# Histone H2B 3 (hist2h2l), Danio rerio

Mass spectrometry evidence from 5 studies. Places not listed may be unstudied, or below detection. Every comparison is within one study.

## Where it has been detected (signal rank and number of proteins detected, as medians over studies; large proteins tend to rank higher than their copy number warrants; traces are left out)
  sperm	rank 1 of 4700 (1 study)
  gastrointestinal tract	rank 96 of 1700 (1 study)
  brain	rank 510 of 800 (1 study)

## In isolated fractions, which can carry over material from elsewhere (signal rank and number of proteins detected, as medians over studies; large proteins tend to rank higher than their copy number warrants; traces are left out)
  skeletal muscle, mitochondria	rank 56 of 1100 (1 study)
  retina photoreceptors, outer segments	rank 240 of 1000 (1 study)